A0A287A0X6 (Laminin G domain-containing protein), Sus scrofa

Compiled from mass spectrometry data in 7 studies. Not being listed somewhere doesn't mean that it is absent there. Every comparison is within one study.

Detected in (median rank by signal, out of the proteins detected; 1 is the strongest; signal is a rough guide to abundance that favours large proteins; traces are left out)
• fermented sausage (Sus scrofa with Lactococcus lactis) | #300 of 1900 (1 study)
• skeletal muscle | #450 of 3000 (1 study)
• heart | #460 of 2400 (1 study)
• heart left ventricle | #900 of 3500 (1 study)
• endometrium | #1200 of 5100 (1 study)
• pancreas | #1600 of 6000 (1 study)

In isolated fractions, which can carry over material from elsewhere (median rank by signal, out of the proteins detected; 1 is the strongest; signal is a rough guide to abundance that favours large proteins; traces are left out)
• heart, extracellular matrix | #97 of 530 (1 study)

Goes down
• Duchenne muscular dystrophy model (DMD exon 52 deletion) vs wild type — skeletal muscle (tibialis cranialis) of 3.5-month-old pigs — 2.5x (n=3)